**VMA21 – Vacuolar ATPase assembly factor VMA21, Sus scrofa [A0A287A012]**

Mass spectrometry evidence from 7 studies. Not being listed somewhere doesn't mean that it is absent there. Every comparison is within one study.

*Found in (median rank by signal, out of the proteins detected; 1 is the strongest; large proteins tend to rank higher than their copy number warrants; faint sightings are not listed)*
pituitary gland	rank 740 of 6400 (1 study)
pancreatic ductal organoids	rank 1500 of 8300 (1 study)
pancreas	rank 2200 of 6500 (2 studies, 1800 to 2700)
cecum	rank 1800 of 3500 (1 study)
distal colon	rank 1900 of 3200 (1 study)
anterior pituitary cells	rank 2800 of 6400 (1 study)

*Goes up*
backfat of Ningxiang barrow pigs; 240 days vs 60 days of age: 1.3× (n=3)